**Xenopus tropicalis hyou1 (hypoxia up-regulated protein 1 isoform X2) [A0A8J1JSZ1]**

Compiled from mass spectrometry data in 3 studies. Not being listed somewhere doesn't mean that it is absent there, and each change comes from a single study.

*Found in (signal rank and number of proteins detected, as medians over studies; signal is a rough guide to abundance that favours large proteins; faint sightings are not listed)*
  embryo	rank 66 of 1900 (1 study)
  toe tip	rank 640 of 2300 (1 study)
  toe tip with claw	rank 660 of 2100 (1 study)
  back skin	rank 690 of 2100 (1 study)

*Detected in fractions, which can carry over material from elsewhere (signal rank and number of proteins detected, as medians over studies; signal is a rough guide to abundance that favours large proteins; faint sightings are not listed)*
  skin, stratum corneum	rank 200 of 1200 (1 study)